Polar metabolites in human MDA-MB-468 breast cancer cells treated with the FASN inhibitor GSK2194069 (negative-ion targeted LC-MS)

MDA-MB-468 is a basal-like, triple-negative breast cancer cell line. The cells were grown in RPMI-1640 with dialyzed serum and treated for 24 h with 1 µM GSK2194069, which inhibits fatty acid synthase (FASN), the enzyme of de novo palmitate synthesis. Intracellular metabolites in cold methanol extracts were measured by targeted HILIC-MS/MS in negative ion mode.

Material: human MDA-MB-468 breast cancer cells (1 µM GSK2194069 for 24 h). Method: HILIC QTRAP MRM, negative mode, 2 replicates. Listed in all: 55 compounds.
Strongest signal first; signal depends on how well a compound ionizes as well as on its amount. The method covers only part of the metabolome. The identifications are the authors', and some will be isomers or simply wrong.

{"rank": 1, "molecule": "Taurine", "found in": "2/2"}
{"rank": 2, "molecule": "Glutamic acid", "found in": "2/2"}
{"rank": 3, "molecule": "Malic acid", "found in": "2/2"}
{"rank": 4, "molecule": "Citric acid", "found in": "1/2"}
{"rank": 5, "molecule": "Alanine", "found in": "2/2"}
{"rank": 6, "molecule": "Arginine", "found in": "2/2"}
{"rank": 7, "molecule": "NAD+", "found in": "2/2"}
{"rank": 8, "molecule": "Aspartic acid", "found in": "2/2"}
{"rank": 9, "molecule": "Lactic acid", "found in": "2/2"}
{"rank": 10, "molecule": "Asparagine", "found in": "2/2"}
{"rank": 11, "molecule": "Pyroglutamic acid", "found in": "2/2"}
{"rank": 12, "molecule": "Glycerol 2-phosphate", "found in": "2/2"}
{"rank": 13, "molecule": "Sorbitol", "found in": "2/2"}
{"rank": 14, "molecule": "NADH", "found in": "2/2"}
{"rank": 15, "molecule": "2-Oxoglutaric acid", "found in": "2/2"}
{"rank": 16, "molecule": "Glucose 6-phosphate", "found in": "2/2"}
{"rank": 17, "molecule": "Phenylalanine", "found in": "2/2"}
{"rank": 18, "molecule": "Fumaric acid", "found in": "2/2"}
{"rank": 19, "molecule": "Palmitic acid", "found in": "2/2"}
{"rank": 20, "molecule": "Glucose", "found in": "2/2"}
{"rank": 21, "molecule": "Mannose", "found in": "2/2"}
{"rank": 22, "molecule": "myo-Inositol", "found in": "2/2"}
{"rank": 23, "molecule": "Acetyl-CoA", "found in": "2/2"}
{"rank": 24, "molecule": "GSSG", "found in": "2/2"}
{"rank": 25, "molecule": "Coenzyme A", "found in": "2/2"}
{"rank": 26, "molecule": "FAD", "found in": "2/2"}
{"rank": 27, "molecule": "Pyruvic acid", "found in": "2/2"}
{"rank": 28, "molecule": "Fructose 1,6-bisphosphate", "found in": "2/2"}
{"rank": 29, "molecule": "Butyric acid", "found in": "2/2"}
{"rank": 30, "molecule": "Malonyl-CoA", "found in": "2/2"}
{"rank": 31, "molecule": "Palmitoleic acid", "found in": "2/2"}
{"rank": 32, "molecule": "Xanthine", "found in": "2/2"}
{"rank": 33, "molecule": "Cystine", "found in": "2/2"}
{"rank": 34, "molecule": "Uric acid", "found in": "2/2"}
{"rank": 35, "molecule": "Methylmalonic acid", "found in": "2/2"}
{"rank": 36, "molecule": "Stearic acid", "found in": "2/2"}
{"rank": 37, "molecule": "NADPH", "found in": "2/2"}
{"rank": 38, "molecule": "Myristic acid", "found in": "2/2"}
{"rank": 39, "molecule": "Ascorbic acid", "found in": "2/2"}
{"rank": 40, "molecule": "Xanthosine", "found in": "2/2"}
{"rank": 41, "molecule": "Folic acid", "found in": "2/2"}
{"rank": 42, "molecule": "Uridine", "found in": "2/2"}
{"rank": 43, "molecule": "Citrulline", "found in": "2/2"}
{"rank": 44, "molecule": "Oleoyl-CoA", "found in": "2/2"}
{"rank": 45, "molecule": "Succinyl-CoA", "found in": "2/2"}
{"rank": 46, "molecule": "HMG-CoA", "found in": "2/2"}
{"rank": 47, "molecule": "Propionyl-CoA", "found in": "2/2"}
{"rank": 48, "molecule": "2-Hydroxybutyric acid", "found in": "2/2"}
{"rank": 49, "molecule": "Palmitoleoyl-CoA", "found in": "2/2"}
{"rank": 50, "molecule": "Oxaloacetic acid", "found in": "2/2"}
{"rank": 51, "molecule": "Palmitoyl-CoA", "found in": "2/2"}
{"rank": 52, "molecule": "Riboflavin", "found in": "2/2"}
{"rank": 53, "molecule": "Octanoyl-CoA", "found in": "2/2"}
{"rank": 54, "molecule": "Myristoyl-CoA", "found in": "2/2"}
{"rank": 55, "molecule": "Formyl-CoA", "found in": "2/2"}

Taurine, glutamate, malate and citrate lead, and alanine is relatively prominent in this line. Methylmalonic acid and succinyl-CoA are both detected at low levels. Because response differs between compounds, cross-metabolite ranks are approximate.